## Homo sapiens CAND1 (Cullin-associated NEDD8-dissociated protein 1) [Q86VP6] (entries 1 to 253 of 1267)

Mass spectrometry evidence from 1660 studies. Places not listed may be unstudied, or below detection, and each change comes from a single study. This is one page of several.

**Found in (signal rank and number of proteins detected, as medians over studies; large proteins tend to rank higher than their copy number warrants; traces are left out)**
MCF7 and T47D cells	no. 31 of 7400 (1 study)
cervical squamous cell carcinoma cells	no. 35 of 6300 (1 study)
cultured breast cell line	no. 40 of 6900 (1 study)
iPSC-derived neuronal cells	no. 57 of 7600 (1 study)
MEL202 R625G-DEG cells	no. 64 of 7900 (1 study)
COR-L24 cells	no. 69 of 8500 (1 study)
differentiated neural progenitor cells	no. 67 of 5900 (1 study)
iPS cells	no. 55 of 3400 (5 studies, 51 to 330)
UPMM2 cells	no. 53 of 3000 (1 study)
lymphoblastoid cells	no. 59 of 3600 (2 studies, 52 to 66)
SNU-C5 cells (Homo sapiens with Escherichia coli)	no. 94 of 9100 (1 study)
OCI-Ly1 cells	no. 90 of 7900 (1 study)
embryoid bodies	no. 92 of 7200 (1 study)
UPMM3 cells	no. 62 of 3200 (1 study)
osteosarcoma cells	no. 94 of 7100 (1 study)
MKN cells	no. 53 of 2200 (1 study)
MDA-MB-231-LM2 cells	no. 85 of 5600 (1 study)
mammary epithelial and breast cancer cell lines	no. 76 of 4300 (1 study)
SNU-C5 cells	no. 100 of 8000 (1 study)
placenta barrier model	no. 98 of 7000 (1 study)
HFFF2 cells (Homo sapiens with Human betaherpesvirus 5)	no. 98 of 6800 (1 study)
HCCLM3 cells	no. 91 of 5800 (1 study)
UPMD2 cells	no. 68 of 3200 (1 study)
organotypic epidermis	no. 100 of 6700 (1 study)
NCM460 cells	no. 45 of 1300 (1 study)
HCC827 cells	no. 82 of 4500 (2 studies, 37 to 130)
mesangial cells	no. 100 of 6800 (1 study)
OKF6/TERT1 cells	no. 80 of 4100 (1 study)
iPSC-derived retinal pigment epithelium	no. 110 of 7600 (1 study)
medulloblastoma tumor	no. 120 of 8300 (1 study)
iPSC-derived neural cells	no. 120 of 8300 (1 study)
osteoblasts	no. 110 of 7100 (1 study)
CHME3 cells	no. 80 of 3800 (1 study)
medulloblastoma	no. 120 of 7700 (2 studies, 110 to 120)
WaGa cells (Homo sapiens with Merkel cell polyomavirus)	no. 85 of 4200 (1 study)
iPSC-derived cardioids	no. 90 of 4600 (1 study)
hepatic progenitor cells	no. 81 of 3400 (1 study)
fibroblasts (Homo sapiens with Human betaherpesvirus 5)	no. 120 of 6900 (1 study)
MKL-1 cells (Homo sapiens with Merkel cell polyomavirus)	no. 88 of 3900 (1 study)
testis	no. 88 of 3900 (2 studies, 61 to 120)
hippocampal graft (Homo sapiens with Mus musculus)	no. 120 of 7600 (1 study)
HFFF2 cells	no. 120 of 6700 (1 study)
urothelial tumor cells	no. 90 of 3700 (1 study)
LM2 cells	no. 130 of 7400 (1 study)
MKN45 cells	no. 73 of 2400 (1 study)
RC-K8 cells	no. 130 of 7800 (1 study)
pleura	no. 110 of 5500 (1 study)
iPSC-derived astrocytes (Homo sapiens with JC polyomavirus)	no. 130 of 7600 (1 study)
urothelial tumoroids	no. 94 of 3800 (1 study)
Huh7 cells (Homo sapiens with SARS coronavirus)	no. 120 of 6500 (1 study)
HFFF-TERT fibroblasts	no. 130 of 6900 (2 studies, 98 to 160)
lentoid bodies	no. 140 of 8700 (1 study)
Panc 10.05 cells	no. 120 of 5500 (1 study)
A549 cells (Homo sapiens with Human adenovirus C serotype 5)	no. 120 of 5600 (1 study)
TT cells	no. 140 of 8100 (1 study)
cortical organoids	no. 110 of 4800 (5 studies, 79 to 290)
Tig120 fibroblasts	no. 94 of 3500 (1 study)
HFFF-TERT fibroblasts (Homo sapiens with Vaccinia virus)	no. 130 of 6900 (2 studies, 100 to 160)
SW1710 cells	no. 82 of 2500 (1 study)
pancreatic neuroendocrine neoplasm	no. 140 of 7000 (1 study)
SCC13 cells	no. 110 of 4400 (1 study)
293T cells (Homo sapiens with Severe acute respiratory syndrome coronavirus 2)	no. 150 of 7600 (1 study)
A549-hACE2 cells (Homo sapiens with Severe acute respiratory syndrome coronavirus 2)	no. 140 of 6700 (1 study)
A549-hACE2 cells	no. 140 of 6700 (1 study)
LS1034 cells	no. 150 of 7900 (1 study)
naive T cells	no. 130 of 5400 (1 study)
A549 cells (Homo sapiens with Simian adenovirus Y25 with Severe acute respiratory syndrome coronavirus 2)	no. 140 of 6400 (1 study)
HFFF-TERT fibroblasts (Homo sapiens with Human betaherpesvirus 5)	no. 150 of 7000 (2 studies, 110 to 180)
stem cell-derived cerebral organoids	no. 130 of 5600 (1 study)
GAMG cells	no. 150 of 7000 (2 studies, 66 to 230)
kidney tubular epithelial cells	no. 170 of 9200 (1 study)
92-1 cells	no. 96 of 2900 (1 study)
Hep3B2.1-7 cells	no. 140 of 6600 (1 study)
stem cell-derived cardiomyocyte aggregates	no. 110 of 4000 (1 study)
pancreatic duct-like organoids	no. 130 of 5200 (2 studies, 100 to 160)
HFFF-TERT fibroblasts (Homo sapiens with human cytomegalovirus)	no. 140 of 5800 (1 study)
LS180 cells	no. 190 of 11000 (1 study)
RKO cells	no. 140 of 5600 (8 studies, middle half 83 to 160)
midbrain organoids	no. 120 of 4400 (2 studies, 86 to 150)
cerebral thrombus	no. 42 of 530 (1 study)
RERF-LC-KJ cells	no. 100 of 3300 (1 study)
NB1 cells	no. 170 of 8300 (2 studies, 32 to 310)
PeTa cells	no. 110 of 3700 (1 study)
NT2-D1 cells	no. 130 of 4800 (1 study)
fibroblasts (Homo sapiens with human cytomegalovirus)	no. 160 of 6600 (1 study)
LNCaP-abl cells	no. 83 of 1900 (1 study)
NALM-6 cells	no. 170 of 8100 (1 study)
cancer cell lines	no. 160 of 6900 (2 studies, 110 to 210)
THP-1 macrophages (Homo sapiens with Vaccinia virus)	no. 170 of 7200 (1 study)
ovarian clear cell carcinoma cells	no. 160 of 6100 (1 study)
SNU-423 cells	no. 160 of 6600 (1 study)
memory T cells	no. 150 of 5500 (1 study)
CD4+CCR6+ T cells	no. 140 of 5000 (1 study)
Ewing sarcoma xenograft tumors (Homo sapiens with Mus musculus)	no. 150 of 5600 (1 study)
KBM-7 cells	no. 180 of 7500 (1 study)
MOLT-4 cells	no. 150 of 5600 (2 studies, 150 to 160)
metastatic pancreatic ductal adenocarcinoma tumor	no. 180 of 7000 (1 study)
Ewing sarcoma cells	no. 180 of 7300 (1 study)
MRC-5 cells (Homo sapiens with Simian adenovirus Y25 with Severe acute respiratory syndrome coronavirus 2)	no. 160 of 5900 (1 study)
intestinal epithelial cell monolayers	no. 160 of 5500 (1 study)
giant cell tumor of bone cells	no. 180 of 7000 (1 study)
A673 cells	no. 170 of 5900 (2 studies, 74 to 260)
endothelial cells	no. 140 of 4300 (1 study)
fibroblasts (Homo sapiens with Murine respirovirus)	no. 190 of 7300 (1 study)
tumor	no. 170 of 6200 (1 study)
TIG-3 cells	no. 180 of 6700 (1 study)
urothelial cells	no. 190 of 7500 (1 study)
U1 cells (Homo sapiens with Human immunodeficiency virus 1)	no. 180 of 6400 (1 study)
PSN1 cells	no. 210 of 8900 (1 study)
urothelial cells (Homo sapiens with BK polyomavirus)	no. 200 of 7500 (1 study)
1BR3-hTERT cells	no. 190 of 7400 (1 study)
K029A cells	no. 180 of 6600 (1 study)
A549 cells (Homo sapiens with Influenza B virus)	no. 170 of 5300 (1 study)
myospheres	no. 110 of 2500 (1 study)
iPSC-derived podocytes	no. 130 of 3400 (1 study)
cultured cancer cells	no. 210 of 8300 (1 study)
PNT1A cells	no. 170 of 5300 (1 study)
oocytes	no. 100 of 1900 (1 study)
retinal pigment epithelium	no. 200 of 7100 (1 study)
NCI-H660 cells	no. 230 of 9500 (1 study)
H292 cells	no. 96 of 1700 (1 study)
bladder cancer cell lines	no. 160 of 4900 (1 study)
293T cells	no. 170 of 5400 (2 studies, 150 to 190)
NCI-H929 cells	no. 220 of 8500 (1 study)
GP2d cells	no. 190 of 6200 (1 study)
NCI-H1568 cells	no. 200 of 7200 (1 study)
NCI-H292 cells	no. 110 of 2000 (1 study)
ovarian tumor	no. 210 of 7300 (3 studies, 160 to 460)
DKFZ-BT40 cells	no. 190 of 5600 (1 study)
internal thoracic artery endothelial cells	no. 140 of 3000 (1 study)
hTERT RPE-1 cells	no. 210 of 7100 (3 studies, 110 to 410)
glioma stem cells	no. 210 of 7000 (3 studies, 39 to 360)
pericytes	no. 200 of 6500 (1 study)
bone marrow stromal stem cells	no. 160 of 3700 (1 study)
SiHa cells (Homo sapiens with Human papillomavirus type 16)	no. 160 of 3900 (1 study)
1321N1 cells	no. 270 of 11000 (1 study)
Flp-In T-REx 293 cells	no. 230 of 8300 (1 study)
iPSC-derived neurons	no. 210 of 6800 (6 studies, 88 to 490)
UM-UC-3 cells	no. 170 of 4100 (2 studies, 76 to 260)
EOL-1 cells	no. 200 of 5900 (1 study)
induced neurons	no. 200 of 5900 (5 studies, 97 to 320)
A-498 cells	no. 230 of 7400 (1 study)
reticulocytes	no. 90 of 1200 (1 study)
LNCaP AI cells	no. 220 of 6700 (1 study)
pluripotent stem cell-derived neurons	no. 170 of 4100 (1 study)
synovial membrane	no. 230 of 7000 (1 study)
UMRC-2 cells	no. 140 of 2400 (1 study)
HFF-1 cells (Homo sapiens with Human betaherpesvirus 5)	no. 200 of 5100 (1 study)
BT-549 cells	no. 210 of 5900 (4 studies, 160 to 490)
SUM159PT cells	no. 210 of 5600 (5 studies, 110 to 590)
iPSC-derived cortical neurons	no. 210 of 5500 (2 studies, 68 to 340)
SaOS-2 cells	no. 210 of 5400 (2 studies, 38 to 370)
renal proximal tubular epithelial cells (Homo sapiens with BK polyomavirus)	no. 240 of 7500 (1 study)
mitral valve	no. 150 of 3000 (1 study)
QBI-293 cells	no. 240 of 7000 (1 study)
SEM cells	no. 250 of 8100 (1 study)
brain	no. 180 of 4300 (6 studies, 110 to 450)
H1792 cells	no. 150 of 2900 (1 study)
HLE-B3 cells	no. 190 of 4600 (1 study)
HEL92.1.7 cells	no. 220 of 5800 (1 study)
olfactory neuroepithelial cells	no. 150 of 2900 (1 study)
SW1990 cells	no. 240 of 7000 (1 study)
MDA-MB-468 cells	no. 230 of 6200 (4 studies, 100 to 290)
ovarian carcinoma	no. 190 of 4400 (1 study)
A549-ACE2 cells	no. 220 of 5700 (3 studies, 160 to 420)
renal proximal tubular epithelial cells	no. 250 of 7500 (1 study)
A549-ACE2 cells (Homo sapiens with Severe acute respiratory syndrome coronavirus 2)	no. 220 of 5700 (3 studies, 140 to 450)
nasal epithelium ALI culture	no. 190 of 4300 (1 study)
TEX cells	no. 240 of 6800 (1 study)
thymus	no. 160 of 3100 (1 study)
N/TERT keratinocytes	no. 200 of 4700 (1 study)
Merkel cell carcinoma xenograft tumor (Homo sapiens with Mus musculus)	no. 300 of 11000 (1 study)
LNCaP cells	no. 210 of 5000 (8 studies, middle half 150 to 280)
neural stem cell spheroids	no. 150 of 2600 (1 study)
H4 neuroglioma cells	no. 180 of 3500 (1 study)
KG-1a cells	no. 230 of 6000 (1 study)
valve interstitial cells	no. 260 of 7600 (1 study)
ML-2 cells	no. 230 of 5800 (1 study)
DKFZ-BT66 cells	no. 230 of 5700 (1 study)
SET-2 cells	no. 230 of 5900 (1 study)
bone marrow reticulocytes	no. 130 of 1700 (1 study)
Calu-3 cells (Homo sapiens with Severe acute respiratory syndrome coronavirus 2)	no. 260 of 7400 (4 studies, 87 to 540)
NUGC cells	no. 140 of 2200 (1 study)
RS4;11 cells	no. 230 of 5800 (1 study)
enteroids	no. 240 of 6300 (1 study)
HK-2 cells (Homo sapiens with Severe acute respiratory syndrome coronavirus 2)	no. 200 of 4300 (1 study)
endometrium	no. 190 of 4000 (1 study)
dentate gyrus	no. 220 of 4900 (1 study)
SK-MEL-28 cells	no. 260 of 7000 (2 studies, 250 to 270)
BJ fibroblasts	no. 160 of 2500 (1 study)
HaCaT cells (Homo sapiens with Human alphaherpesvirus 1)	no. 240 of 5800 (1 study)
iPSC-derived endothelial cells	no. 260 of 6700 (1 study)
nasal epithelium ALI culture (Homo sapiens with Severe acute respiratory syndrome coronavirus 2)	no. 210 of 4300 (1 study)
metastatic tumor	no. 140 of 2100 (1 study)
Huh7 cells (Homo sapiens with MERS coronavirus)	no. 260 of 6900 (1 study)
craniopharyngioma	no. 190 of 3600 (1 study)
MCF7 cells	no. 210 of 4200 (37 studies, middle half 130 to 350)
C-28/I2 cells	no. 200 of 3800 (1 study)
SKOV3-IP1 cells	no. 260 of 6300 (1 study)
T24 cells	no. 250 of 5700 (3 studies, 120 to 370)
MRC-5 cells	no. 190 of 3500 (3 studies, 150 to 500)
D283 Med cells	no. 320 of 9600 (1 study)
SU.86.86 cells	no. 290 of 7900 (1 study)
A549 cells (Homo sapiens with Influenza A virus)	no. 270 of 7100 (4 studies, 150 to 430)
A549 cells	no. 260 of 6200 (32 studies, middle half 190 to 460)
OECM-1 cells	no. 270 of 6700 (1 study)
KYSE-270 cells	no. 300 of 8300 (1 study)
iPSC-derived myoblasts	no. 250 of 5700 (1 study)
Caco-2 cells (Homo sapiens with Severe acute respiratory syndrome coronavirus 2)	no. 240 of 5100 (4 studies, 210 to 460)
SD-1 cells	no. 250 of 5700 (1 study)
Flp-In 293 cells	no. 290 of 7700 (1 study)
cerebral organoids	no. 240 of 5400 (9 studies, middle half 180 to 340)
induced regulatory T cells	no. 200 of 3500 (1 study)
CD34+ hematopoietic stem/progenitor cells	no. 280 of 7000 (1 study)
BJ-5ta cells	no. 270 of 6400 (1 study)
peripheral blood mononuclear cells	no. 260 of 5900 (5 studies, 93 to 930)
neural stem cells	no. 310 of 8400 (2 studies, 200 to 410)
paraganglioma	no. 200 of 3500 (1 study)
22Rv1 cells	no. 240 of 5100 (9 studies, middle half 150 to 400)
colorectal cancer organoids	no. 230 of 4600 (4 studies, 120 to 360)
induced pluripotent stem cells	no. 280 of 7000 (20 studies, middle half 180 to 400)
neuroblastoma cells	no. 180 of 2700 (2 studies, 170 to 190)
NCI-H1650 cells	no. 200 of 3300 (1 study)
BT-474 cells	no. 260 of 5800 (4 studies, 72 to 360)
Burkitt lymphoma tumor	no. 240 of 4900 (1 study)
SK-N-BE(2) cells (Homo sapiens with Human alphaherpesvirus 3)	no. 260 of 5600 (1 study)
skeletal muscle myotubes	no. 200 of 3400 (2 studies, 85 to 320)
differentiated neurons	no. 200 of 3200 (1 study)
retina	no. 220 of 4100 (2 studies, 130 to 320)
HEK293 cells	no. 260 of 5500 (52 studies, middle half 160 to 440)
naive pluripotent stem cells	no. 230 of 4300 (1 study)
T-REx-293 cells	no. 290 of 7100 (2 studies, 140 to 450)
meningioma	no. 140 of 1600 (2 studies, 120 to 160)
adrenal medulla	no. 170 of 2400 (1 study)
HFE cells	no. 140 of 1700 (1 study)
VCaP cells	no. 280 of 6300 (2 studies, 100 to 450)
bone marrow mesenchymal stem cells	no. 260 of 5500 (2 studies, 200 to 330)
KM12L4a cells	no. 260 of 5600 (1 study)
2102Ep cells	no. 200 of 3200 (1 study)
BPH1 cells	no. 140 of 1600 (1 study)
SH-SY5Y cells	no. 300 of 7100 (15 studies, middle half 210 to 450)
HPNE cells	no. 250 of 4900 (1 study)
T-ALL cells	no. 250 of 4800 (2 studies, 200 to 300)
glioblastoma tumor	no. 200 of 3100 (1 study)
entorhinal cortex	no. 250 of 4800 (1 study)
iPSC-derived dopaminergic neurons	no. 340 of 8800 (1 study)
NLF cells	no. 220 of 3600 (1 study)
WM239A cells	no. 310 of 7200 (1 study)
A375 cells	no. 270 of 5600 (16 studies, middle half 210 to 350)
embryonic stem cells	no. 310 of 7100 (6 studies, 190 to 1400)
Expi293F cells	no. 210 of 3400 (1 study)
SIG-M5 cells	no. 280 of 5800 (1 study)
NB4 cells	no. 260 of 4900 (2 studies, 240 to 270)